**Bacillus subtilis ywtG Putative metabolite transport protein YwtG**

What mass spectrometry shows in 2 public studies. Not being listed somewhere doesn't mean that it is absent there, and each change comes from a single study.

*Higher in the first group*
• Bacillus subtilis PY79 wild-type cells | 3% ethanol (60 min) vs untreated | quantified only in WT ethanol (n=3)
• Bacillus subtilis PY79 cells with stop codons in rsbRA and rsbS and deletion of other stressosome components | 3% ethanol (60 min) vs untreated, in rsbRA/rsbS stop-codon strain | quantified only in Stop ethanol (n=3)

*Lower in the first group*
• pellicle biofilm of Bacillus subtilis NCIB 3610 | 20 h vs 8 h of biofilm growth | 32-fold (n=3)